Title: At3g01790 At1g01640, Arabidopsis thaliana [AT3G01790]

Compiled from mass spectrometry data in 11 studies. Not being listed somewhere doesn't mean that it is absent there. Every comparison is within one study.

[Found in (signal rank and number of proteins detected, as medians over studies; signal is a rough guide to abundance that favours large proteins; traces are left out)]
root: no. 1700 of 6600 (3 studies, 1400 to 2500)
whole plant: no. 2600 of 7700 (2 studies, 1800 to 3300)
mature pollen: no. 2000 of 3700 (1 study)
shoot: no. 3000 of 5000 (2 studies, 2400 to 3500)
seed: no. 5100 of 7800 (1 study)

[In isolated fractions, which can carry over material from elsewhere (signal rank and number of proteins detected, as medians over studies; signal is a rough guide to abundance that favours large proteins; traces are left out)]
seed, monosomes: no. 910 of 6300 (1 study)

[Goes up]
ciaf1-1 mutant vs wild type Col-0 [leaves of mature rosette of Arabidopsis thaliana]: 1.4x (n=2)

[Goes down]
Cvi-0 vs Col-0, imbibed seeds, monosomal fraction [seeds of Arabidopsis thaliana accession Cvi-0 vs seeds of Arabidopsis thaliana accession Col-0]: 4.9x (n=3)
Cvi-0 vs Col-0, imbibed seeds, polysomal fraction [seeds of Arabidopsis thaliana accession Cvi-0 vs seeds of Arabidopsis thaliana accession Col-0]: 2.3x (n=3)
150 mM NaCl for 2 days vs untreated, in Col-0 [seedlings of Arabidopsis thaliana Col-0]: 2.4x (n=3)

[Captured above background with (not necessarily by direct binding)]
mtIF3-HA pull-down vs wild-type control pull-down [anti-HA pull-downs from mitochondria purified from Arabidopsis thaliana]: 9.3x (n=2)